Colgalt1 – Collagen beta(1-O)galactosyltransferase 1, Rattus norvegicus [B1H282]

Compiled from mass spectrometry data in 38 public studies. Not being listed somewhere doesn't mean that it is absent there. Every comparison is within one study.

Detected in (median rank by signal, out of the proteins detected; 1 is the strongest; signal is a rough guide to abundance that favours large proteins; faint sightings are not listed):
- RCS cells: no. 190 of 3400 (1 study)
- bone marrow mesenchymal stromal cells: no. 790 of 7300 (1 study)
- cardiac fibroblasts: no. 720 of 2800 (1 study)
- R28 cells: no. 920 of 4200 (1 study)
- astrocytes: no. 900 of 3700 (1 study)
- INS-1E cells: no. 1500 of 10000 (1 study)
- lung: no. 1300 of 7600 (2 studies, 1300 to 1400)
- Sertoli cells: no. 1000 of 4400 (1 study)
- cardiomyocyte-neuron co-culture: no. 770 of 2500 (1 study)
- atrial cardiomyocytes: no. 1200 of 4400 (1 study)
- primitive heart tube: no. 1600 of 7100 (1 study)
- heart primordium: no. 1600 of 7200 (1 study)
- oligodendrocyte precursor cells: no. 1200 of 3400 (1 study)
- biotube graft: no. 890 of 1600 (1 study)
- cardiomyocytes: no. 1400 of 4000 (3 studies, 1100 to 2200)
- INS-1 cells: no. 1800 of 5000 (1 study)
- liver: no. 1500 of 3700 (5 studies, 1100 to 2800)
- NR8383 cells: no. 2200 of 6000 (1 study)
- ovary: no. 1400 of 2400 (1 study)
- skeletal muscle: no. 1700 of 3400 (1 study)
- heart: no. 2800 of 6700 (1 study)
- glomerulus: no. 2700 of 6200 (1 study)
- PC12 cells: no. 2200 of 3600 (1 study)
- left atrium: no. 2900 of 5600 (1 study)
- right atrium: no. 3100 of 5700 (1 study)
- right ventricle: no. 3200 of 5300 (1 study)
- testis: no. 3300 of 5600 (1 study)
- spinal cord: no. 3800 of 7100 (1 study)
- left ventricle: no. 3300 of 5400 (1 study)
- kidney: no. 3600 of 6500 (2 studies, 2400 to 4900)
- cultured neuronal cells: no. 4000 of 6300 (1 study)
- kidney tubules: no. 3900 of 5900 (1 study)
- neurointermediate lobe of pituitary: no. 5200 of 7800 (1 study)

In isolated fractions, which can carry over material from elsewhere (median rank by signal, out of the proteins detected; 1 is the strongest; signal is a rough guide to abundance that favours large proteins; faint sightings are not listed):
- INS-1E cells, membranes: no. 780 of 9300 (1 study)
- INS-1E cells, nucleus: no. 1500 of 9300 (1 study)
- L6 myoblasts, membranes: no. 1400 of 6200 (1 study)

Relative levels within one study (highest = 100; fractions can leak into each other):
- lung 100, skeletal muscle 72, kidney 47, testis 29
- tumor cell spheroids 100, microvascular fragment spheroids 53, angiotumoroids 44
- fractions of INS-1E cells: membranes 100, nucleus 61, whole 46

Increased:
- hearts of young Sprague-Dawley rats, males and females pooled | doxorubicin vs saline | 2.3x (n=6)
- hippocampus of young (1.5-month-old) male rats | NHE6 knockout vs wild type | 1.5x (n=7)
- membrane-enriched fraction of rat L6 myoblast cell line differentiated into myotubes | 3 days of differentiation vs undifferentiated myoblasts | 1.3x (n=3)
- membrane-enriched fraction of rat L6 myoblast cell line differentiated into myotubes | 7-day myotubes vs undifferentiated myoblasts | 1.4x (n=3)
- neonatal rat ventricular myocytes in culture | Tbx18 transduction vs GFP transduction | 1.4x (n=5)

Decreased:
- angiotumoroids of primary rat breast tumor cells co-cultured with adipose-derived microvascular fragments in low-attachment culture vs spheroids of primary rat breast tumor cells grown in low-attachment culture | angiotumoroid (tumor cells plus microvascular fragments) vs tumor cell spheroid | 2.1x (n=4)
- rat INS-1E insulinoma cells | thapsigargin 200 nM (16 h) vs untreated | 2.1x (n=2)
- rat INS-1E insulinoma cells | thapsigargin 200 nM (24 h) vs untreated | 2.2x (n=2)

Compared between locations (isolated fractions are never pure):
- Rattus norvegicus | cardiac fibroblasts vs cardiomyocytes | 1.7x higher (n=3)
- Rattus norvegicus INS-1E cells | membrane fraction vs total lysate | 1.8x higher (n=3)
- Rattus norvegicus | tubules vs glomeruli, after ex vivo perifusion | 3.4x lower (n=3)
- Rattus norvegicus | lung vs kidney | 2x higher (n=4)
- Rattus norvegicus | leg muscle vs kidney | 1.6x higher (n=4)
- Rattus norvegicus | testis vs kidney | 1.6x lower (n=4)